# Plasma metabolites of Dp16 Down syndrome model versus wild-type mice, positive-ion LC-MS

Dp16 mice carry a duplication of the region of mouse chromosome 16 that matches much of human chromosome 21, making them a widely used model of Down syndrome (trisomy 21). Plasma from adult males and females was compared with that of wild-type mice by untargeted positive-mode LC-MS. People with Down syndrome and Dp16 mice show altered bile acid metabolism and signs of liver dysfunction.

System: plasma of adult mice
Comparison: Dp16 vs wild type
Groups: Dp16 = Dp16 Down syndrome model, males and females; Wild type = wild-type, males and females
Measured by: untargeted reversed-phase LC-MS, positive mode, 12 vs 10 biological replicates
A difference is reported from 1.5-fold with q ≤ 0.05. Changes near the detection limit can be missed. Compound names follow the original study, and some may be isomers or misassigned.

Of 69 compounds compared, 4 were higher and none lower in “Dp16” than in “Wild type”.

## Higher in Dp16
Hypotaurine: 4.8×, 11/12 agree; Glutathione: 3.1×, 12/12 agree; Bilirubin: 2.2×, 11/12 agree; Guanidoacetic acid: 1.7×, 12/12 agree.

Hypotaurine, glutathione, bilirubin and guanidoacetic acid are higher in Dp16 plasma. Bilirubin is cleared by the liver, and glutathione and hypotaurine belong to sulfur-amino-acid and antioxidant metabolism, both largely hepatic. Red blood cells hold much glutathione, so release from blood cells during collection could add to plasma levels.